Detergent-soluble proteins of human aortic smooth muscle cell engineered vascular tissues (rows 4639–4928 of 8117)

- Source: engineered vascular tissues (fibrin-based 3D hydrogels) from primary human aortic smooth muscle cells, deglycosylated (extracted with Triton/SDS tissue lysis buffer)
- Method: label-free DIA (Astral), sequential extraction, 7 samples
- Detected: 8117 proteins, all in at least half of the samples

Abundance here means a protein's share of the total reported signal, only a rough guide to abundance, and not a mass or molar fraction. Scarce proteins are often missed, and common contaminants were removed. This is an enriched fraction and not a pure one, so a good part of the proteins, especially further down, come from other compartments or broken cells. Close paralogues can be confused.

| symbol | accession | amount (ppm) | known location |
| --- | --- | --- | --- |
| PEX10 | O60683 | 11 | peroxisome |
| SNX7 | Q9UNH6 | 11 | early endosome membrane |
| F8A1 | P23610 | 11 | cytoplasm and nucleus |
| RBKS | Q9H477 | 11 | cytoplasm and nucleus |
| ASDURF | L0R819 | 11 | cytoplasm |
| XIAP | P98170 | 11 | cytoplasm and nucleus |
| LTV1 | Q96GA3 | 11 | cytoplasm |
| MEST | Q5EB52 | 11 | endoplasmic reticulum |
| MAGI1 | Q96QZ7 | 11 | cell junction and tight junction |
| DCUN1D5 | Q9BTE7 | 11 | nucleus and cytoplasm |
| SMC4 | Q9NTJ3 | 11 | nucleus and cytoplasm |
| IGSF8 | Q969P0 | 11 | cell membrane |
| BORCS6 | Q96GS4 | 11 | lysosome |
| STAG2 | Q8N3U4 | 11 | nucleus and chromosome |
| CRBN | Q96SW2 | 11 | cytoplasm and nucleus |
| NT5DC3 | Q86UY8 | 11 |  |
| VAMP4 | O75379 | 11 | Golgi |
| XYLB | O75191 | 11 |  |
| GGT7 | Q9UJ14 | 11 | membrane |
| RBM34 | P42696 | 11 | nucleus and nucleolus |
| GLMN | Q92990 | 11 |  |
| TFIP11 | Q9UBB9 | 11 | cytoplasm and nucleus |
| TNFAIP3 | P21580 | 11 | cytoplasm and nucleus |
| SECISBP2L | Q93073 | 11 |  |
| ZFYVE26 | Q68DK2 | 11 | cytoplasm and cytoskeleton |
| TRMT6 | Q9UJA5 | 11 | nucleus |
| PRUNE2 | Q8WUY3 | 11 | cytoplasm |
| AGPAT4 | Q9NRZ5 | 11 | endoplasmic reticulum |
| STK24 | Q9Y6E0 | 11 | cytoplasm and nucleus |
| MPHOSPH8 | Q99549 | 11 | nucleus and chromosome |
| RANBP9 | Q96S59 | 11 | cytoplasm and nucleus |
| STK38 | Q15208 | 11 | nucleus and cytoplasm |
| THADA | Q6YHU6 | 11 |  |
| CNEP1R1 | Q3ZBP2 | 11 | nucleus and cytoplasm |
| HEPH | Q9BQS7 | 11 | basolateral cell membrane |
| CAPS | Q13938 | 11 | cytoplasm |
| EXOSC3 | Q9NQT5 | 11 | cytoplasm and nucleus |
| DCAF7 | P61962 | 11 | cytoplasm and nucleus |
| AK6 | Q9Y3D8 | 11 | cytoplasm and nucleus |
| PLCB1 | Q9NQ66 | 11 | nucleus and cytoplasm |
| XYLT2 | Q5QQ49 | 11 | Golgi and secreted |
| SLC1A4 | P43007 | 11 | membrane and melanosome |
| SMYD3 | Q9H7B4 | 11 | cytoplasm and nucleus |
| ATL2 | Q8NHH9 | 11 | endoplasmic reticulum |
| GPRC5A | Q8NFJ5 | 11 | cell membrane and cytoplasmic vesicle membrane |
| WRNIP1 | Q96S55 | 11 | nucleus and cytoplasm |
| KNTC1 | P50748 | 11 | cytoplasm and nucleus |
| AXL | P30530 | 11 | cell membrane |
| MICALL2 | Q8IY33 | 11 | cell membrane and cell junction |
| IL4R | P24394 | 11 | cell membrane and secreted |
| PIP5K1A | Q99755 | 11 | cell membrane and cytoplasm |
| GXYLT1 | Q4G148 | 11 | membrane |
| TRPM4 | Q8TD43 | 11 | cell membrane and endoplasmic reticulum |
| ATPAF2 | Q8N5M1 | 11 | mitochondrion |
| ATG2B | Q96BY7 | 11 | preautophagosomal structure membrane and lipid droplet |
| CDC37L1 | Q7L3B6 | 11 | cytoplasm |
| RCL1 | Q9Y2P8 | 11 | nucleus and nucleolus |
| NSUN4 | Q96CB9 | 11 | mitochondrion |
| XXYLT1 | Q8NBI6 | 11 | endoplasmic reticulum |
| WDR45B | Q5MNZ6 | 11 | preautophagosomal structure and lysosome |
| WDR20 | Q8TBZ3 | 11 | cytoplasm and nucleus |
| MLF2 | Q15773 | 11 | cytoplasm and nucleus |
| STEAP3 | Q658P3 | 11 | endosome membrane |
| ARHGAP10 | A1A4S6 | 11 | cytoplasm and perinuclear region |
| NFYA | P23511 | 11 | nucleus |
| DHRSX | Q8N5I4 | 11 | lipid droplet and secreted |
| PDE4DIP | Q5VU43 | 11 | Golgi and cytoplasm |
| TXLNG | Q9NUQ3 | 11 | nucleus and cytoplasm |
| MIA2 | Q96PC5 | 11 | endoplasmic reticulum |
| NRBP1 | Q9UHY1 | 11 | cytoplasm and cell cortex |
| METTL13 | Q8N6R0 | 11 | cytoplasm and nucleus |
| CNOT10 | Q9H9A5 | 11 | cytoplasm and nucleus |
| DAP | P51397 | 11 |  |
| RBFA | Q8N0V3 | 11 | mitochondrion |
| RAB30 | Q15771 | 11 | membrane and Golgi |
| ATG101 | Q2HJE0 | 11 | cytoplasm and preautophagosomal structure |
| DDX24 | Q9GZR7 | 11 | cytoplasm and nucleus |
| TRIM65 | Q6PJ69 | 11 | cytoplasm |
| CEMIP2 | Q9UHN6 | 11 | cell membrane |
| RBM15 | Q96T37 | 11 | nucleus and nucleoplasm |
| MGRN1 | O60291 | 11 | early endosome and cytoplasm |
| DHRS3 | O75911 | 11 | membrane |
| SRGAP1 | Q7Z6B7 | 11 |  |
| ARFGEF2 | Q9Y6D5 | 11 | cytoplasm and membrane |
| RGL2 | O15211 | 11 |  |
| UQCC2 | Q9BRT2 | 11 | mitochondrion |
| UXS1 | Q8NBZ7 | 11 | Golgi |
| GPHN | Q9NQX3 | 11 | postsynaptic cell membrane and cell membrane |
| GFER | P55789 | 11 | mitochondrion and cytoplasm |
| EXOSC7 | Q15024 | 11 | nucleus and nucleolus |
| LPCAT3 | Q6P1A2 | 11 | endoplasmic reticulum |
| S100A8 | P05109 | 11 | secreted and cytoplasm |
| CARD11 | Q9BXL7 | 11 | cytoplasm and membrane raft |
| MT-CO1 | P00395 | 11 | mitochondrion |
| PTPRS | Q13332 | 11 | cell membrane and cell projection |
| ARHGAP12 | Q8IWW6 | 11 |  |
| ZC3H11A | O75152 | 11 | nucleus |
| METTL2B | Q6P1Q9 | 11 | cytoplasm |
| PIK3R1 | P27986 | 11 |  |
| ANKS1A | Q92625 | 11 | cytoplasm and cell projection |
| GCA | P28676 | 11 | cytoplasm and cytoplasmic granule membrane |
| COPS7B | Q2KI56 | 11 | cytoplasm and nucleus |
| NDUFB11 | Q9NX14 | 11 | mitochondrion |
| FAM210B | Q96KR6 | 11 | mitochondrion |
| PEX6 | Q13608 | 11 | cytoplasm and cytosol |
| NME7 | Q9Y5B8 | 11 | cytoplasm and cytoskeleton |
| NR4A3 | Q92570 | 11 | nucleus |
| PACC1 | Q9H813 | 11 | cell membrane |
| TMEM50B | P56557 | 11 | endoplasmic reticulum and Golgi |
| NFKBIA | P25963 | 11 | cytoplasm and nucleus |
| SMG9 | Q9H0W8 | 11 |  |
| TMEM70 | Q9BUB7 | 11 | mitochondrion |
| IFI27L2 | Q9H2X8 | 11 | mitochondrion |
| GSK3A | P49840 | 11 |  |
| RPRD2 | Q5VT52 | 11 |  |
| ARRB1 | P49407 | 11 | cytoplasm and nucleus |
| KEAP1 | Q14145 | 11 | cytoplasm and nucleus |
| CDC23 | Q9UJX2 | 11 |  |
| TOX4 | O94842 | 11 | nucleus and chromosome |
| EDC3 | Q96F86 | 11 | cytoplasm and p-body |
| DCP1B | Q8IZD4 | 11 | cytoplasm and nucleus |
| ASB1 | Q9Y576 | 11 | cytoplasm |
| RNASEH2C | Q8TDP1 | 11 | nucleus |
| ANK2 | Q01484 | 11 | cytoplasm and cytoskeleton |
| RNF167 | Q9H6Y7 | 11 | lysosome and endosome membrane |
| SCRN2 | Q96FV2 | 11 |  |
| SGCB | Q16585 | 11 | cell membrane and sarcolemma |
| FRMD4A | Q9P2Q2 | 11 | cytoplasm and cytoskeleton |
| PACS2 | Q86VP3 | 11 | endoplasmic reticulum and mitochondrion |
| MTM1 | Q13496 | 11 | cytoplasm and cell membrane |
| TRAPPC10 | P48553 | 11 | Golgi |
| TRIM16 | O95361 | 11 | cytoplasm |
| NDC1 | Q9BTX1 | 11 | nucleus and nuclear pore complex |
| KIF1C | O43896 | 11 | cytoplasm and cytoskeleton |
| CLCN5 | P51795 | 11 | Golgi and endosome membrane |
| TMEM181 | Q9P2C4 | 11 | membrane |
| ST3GAL6 | Q9Y274 | 11 | Golgi |
| USP16 | Q9Y5T5 | 11 | nucleus and cytoplasm |
| CDK2 | P24941 | 11 | cytoplasm and cytoskeleton |
| DVL2 | O14641 | 11 | cell membrane and cytoplasm |
| SPON2 | Q9BUD6 | 11 | secreted and extracellular space |
| TMEM223 | A0PJW6 | 11 | mitochondrion |
| ARL15 | Q9NXU5 | 11 |  |
| FBXO42 | Q6P3S6 | 11 |  |
| RBFOX2 | A6QPR6 | 11 | nucleus and cytoplasm |
| TARBP2 | Q15633 | 10 | cytoplasm and perinuclear region |
| PEX1 | O43933 | 10 | cytoplasm and cytosol |
| RAB2B | Q8WUD1 | 10 | cell membrane and endoplasmic reticulum |
| MCM3 | P25205 | 10 | nucleus and chromosome |
| MANBAL | Q9NQG1 | 10 | membrane |
| RIOK3 | O14730 | 10 | cytoplasm |
| INTS11 | Q5TA45 | 10 | nucleus and cytoplasm |
| EXOSC10 | Q01780 | 10 | cytoplasm and nucleus |
| KIDINS220 | Q9ULH0 | 10 | membrane and late endosome |
| EMC9 | Q9Y3B6 | 10 | endoplasmic reticulum |
| DEPTOR | Q8TB45 | 10 | lysosome |
| MBNL2 | Q5VZF2 | 10 | nucleus and cytoplasm |
| SSU72 | Q17QI2 | 10 | nucleus and cytoplasm |
| ELOA | Q14241 | 10 | nucleus |
| MIF4GD | A9UHW6 | 10 | cytoplasm and nucleus |
| UNG | P13051 | 10 | mitochondrion and nucleus |
| RNF113A | O15541 | 10 | nucleus |
| KDM3B | Q7LBC6 | 10 | nucleus |
| ABCA2 | Q9BZC7 | 10 | endosome membrane and lysosome |
| EPM2AIP1 | Q7L775 | 10 | endoplasmic reticulum |
| TRMT2A | Q8IZ69 | 10 | cytoplasm and cytosol |
| D2HGDH | Q8N465 | 10 | mitochondrion |
| ATP11B | Q9Y2G3 | 10 | recycling endosome membrane and early endosome |
| NMES1 | Q9C002 | 10 | nucleus |
| STK11IP | Q8N1F8 | 10 | cytoplasm |
| CDC27 | P30260 | 10 | nucleus and cytoplasm |
| DHX57 | Q6P158 | 10 |  |
| NEDD1 | Q8NHV4 | 10 | cytoplasm and cytoskeleton |
| KSR1 | Q8IVT5 | 10 | cytoplasm and membrane |
| FMNL2 | Q96PY5 | 10 | cytoplasm |
| KANK1 | Q14678 | 10 | cytoplasm and cell cortex |
| LPIN2 | Q92539 | 10 | nucleus and cytoplasm |
| INPP4A | Q96PE3 | 10 | early endosome membrane and recycling endosome membrane |
| ATF7IP | Q6VMQ6 | 10 | nucleus |
| ECHDC2 | Q2TBT3 | 10 | mitochondrion |
| HSD17B8 | Q92506 | 10 | mitochondrion |
| FAM133B | Q5BKY9 | 10 |  |
| SYDE1 | Q6ZW31 | 10 |  |
| FAM53C | Q29RM2 | 10 |  |
| KATNB1 | Q9BVA0 | 10 | cytoplasm and cytoskeleton |
| THBS3 | P49746 | 10 |  |
| GNG10 | P50151 | 10 | cell membrane |
| MYEF2 | Q9P2K5 | 10 | nucleus |
| PAXBP1 | Q9Y5B6 | 10 | nucleus |
| ERCC3 | P19447 | 10 | nucleus |
| UQCC3 | Q6UW78 | 10 | mitochondrion |
| THEM4 | Q5T1C6 | 10 | cell membrane and cell projection |
| PHACTR2 | O75167 | 10 | membrane |
| SRGN | P10124 | 10 | cytoplasmic granule and cytolytic granule |
| RNGTT | O60942 | 10 | nucleus |
| WDFY2 | Q96P53 | 10 | endosome and early endosome |
| ATP9B | O43861 | 10 | Golgi |
| RAB29 | O14966 | 10 | cell membrane and cytoplasm |
| YIPF1 | Q9Y548 | 10 | Golgi and late endosome membrane |
| TACC2 | O95359 | 10 | cytoplasm and nucleus |
| TCN2 | P20062 | 10 | secreted |
| PPP4R3A | Q6IN85 | 10 | cytoplasm and cytoskeleton |
| LDB1 | Q86U70 | 10 | nucleus |
| PPP6R1 | Q9UPN7 | 10 | cytoplasm |
| POLR2M | P0CAP2 | 10 | nucleus |
| FZD1 | Q9UP38 | 10 | cell membrane |
| CBLB | Q13191 | 10 | cytoplasm |
| IL13RA1 | P78552 | 10 | membrane |
| PDF | Q9HBH1 | 10 | mitochondrion |
| STXBP2 | Q15833 | 10 |  |
| WDR81 | Q562E7 | 10 | early endosome membrane and late endosome membrane |
| TRIM26 | Q12899 | 10 | cytoplasm and nucleus |
| NHSL3 | Q9P206 | 10 |  |
| DDX50 | Q9BQ39 | 10 | nucleus and nucleolus |
| IQSEC1 | Q6DN90 | 10 | cytoplasm and nucleus |
| POLR3F | Q9H1D9 | 10 | nucleus |
| ANAPC7 | Q9UJX3 | 10 | cytoplasm and cytoskeleton |
| CTDSP1 | Q9GZU7 | 10 | nucleus |
| MBD2 | Q9UBB5 | 10 | nucleus and chromosome |
| CHPT1 | Q8WUD6 | 10 | Golgi |
| COX11 | Q9Y6N1 | 10 | mitochondrion |
| TAMM41 | Q96BW9 | 10 | mitochondrion |
| CIAO3 | Q9H6Q4 | 10 |  |
| TRUB1 | Q8WWH5 | 10 | nucleus and cytoplasm |
| CDC42EP1 | Q00587 | 10 | endomembrane system and cytoplasm |
| RNF170 | Q96K19 | 10 | endoplasmic reticulum |
| BLTP3B | A0JNW5 | 10 | cytoplasm and cytosol |
| TMEM59 | Q9BXS4 | 10 | late endosome membrane and lysosome |
| PBX1 | P40424 | 10 | nucleus |
| CDC26 | Q8NHZ8 | 10 | nucleus |
| TTC17 | Q96AE7 | 10 | cytoplasm and cell membrane |
| DNLZ | Q5SXM8 | 10 | mitochondrion |
| TTC13 | Q8NBP0 | 10 |  |
| NMRK1 | Q9NWW6 | 10 |  |
| SLC16A1 | P53985 | 10 | cell membrane and basolateral cell membrane |
| ANAPC4 | Q9UJX5 | 10 | nucleus |
| RICTOR | Q6R327 | 10 | cell membrane and endoplasmic reticulum |
| IFIT2 | P09913 | 10 | cytoplasm and endoplasmic reticulum |
| PTS | Q03393 | 10 |  |
| KCTD5 | Q9NXV2 | 10 | cytoplasm and cytosol |
| APBB2 | Q92870 | 10 | endoplasmic reticulum and Golgi |
| REL | Q04864 | 9.9 | nucleus |
| TMBIM1 | Q969X1 | 9.9 | membrane and lysosome |
| ARB2A | Q8WUF8 | 9.9 | nucleus and cytoplasm |
| FST | P19883 | 9.9 | secreted and nucleus |
| PUM2 | Q8TB72 | 9.9 | cytoplasm and cytoplasmic granule |
| SARM1 | Q6SZW1 | 9.9 | cytoplasm and cell projection |
| UBAP1 | Q9NZ09 | 9.9 | cytoplasm and cytosol |
| RNF25 | Q96BH1 | 9.9 | cytoplasm |
| ZSWIM8 | A7E2V4 | 9.9 | cytoplasm and cytosol |
| SLC35B3 | Q9H1N7 | 9.9 | Golgi |
| CAPRIN2 | Q6IMN6 | 9.9 | cytoplasm and mitochondrion |
| WDR54 | Q9H977 | 9.9 | vesicle and cytoplasm |
| WDFY3 | Q8IZQ1 | 9.9 | nucleus and cytoplasm |
| PRKACB | P05131 | 9.9 | cytoplasm and cell membrane |
| NEK6 | Q9HC98 | 9.9 | cytoplasm and nucleus |
| ZFP91 | Q96JP5 | 9.9 | nucleus |
| YIPF6 | Q96EC8 | 9.9 | Golgi |
| SYNJ2BP | P57105 | 9.9 | mitochondrion |
| TANC1 | Q9C0D5 | 9.9 | postsynaptic density |
| AHCTF1 | Q8WYP5 | 9.8 | cytoplasm and nucleus |
| BDH1 | Q02338 | 9.8 | mitochondrion |
| ANKZF1 | Q9H8Y5 | 9.8 | cytoplasm |
| MED17 | Q9NVC6 | 9.8 | nucleus |
| NUDT16L1 | Q9BRJ7 | 9.8 | nucleus |
| SMC2 | O95347 | 9.8 | nucleus and cytoplasm |
| HAS1 | Q92839 | 9.8 | membrane |
| GNB1L | Q9BYB4 | 9.8 | cytoplasm and nucleus |
| MGAT4B | Q9UQ53 | 9.8 | Golgi |
| PARVB | Q9HBI1 | 9.8 | cell junction and focal adhesion |
| MAPK8 | P45983 | 9.8 | cytoplasm and nucleus |
| VIPAS39 | Q9H9C1 | 9.8 | cytoplasm and cytoplasmic vesicle |
| PIK3R2 | O00459 | 9.8 |  |
| MXRA7 | P84157 | 9.8 | membrane |
| STARD3 | Q14849 | 9.8 | late endosome membrane |
| IPO13 | O94829 | 9.8 | cytoplasm and nucleus |
| UBL7 | Q96S82 | 9.8 |  |
| PODN | Q7Z5L7 | 9.8 | secreted and extracellular space |
| SNX21 | Q969T3 | 9.8 | cytoplasmic vesicle membrane and early endosome membrane |
| CTSF | Q9UBX1 | 9.8 | lysosome |
| TMEM219 | Q86XT9 | 9.8 | cell membrane |
| MOCS2 | O96007 | 9.7 | cytoplasm and cytosol |
| C1QTNF5 | Q9BXJ0 | 9.7 | secreted |
| RNASEL | Q05823 | 9.7 | cytoplasm and mitochondrion |
| MCMBP | Q9BTE3 | 9.7 | nucleus |
| NOMO1 | Q15155 | 9.7 | endoplasmic reticulum |
| ARHGEF11 | O15085 | 9.7 | cytoplasm and membrane |
| PAK4 | O96013 | 9.7 | cytoplasm |
| RIPK2 | O43353 | 9.7 | cytoplasm and cell membrane |
| VPS37B | Q9H9H4 | 9.7 | late endosome membrane |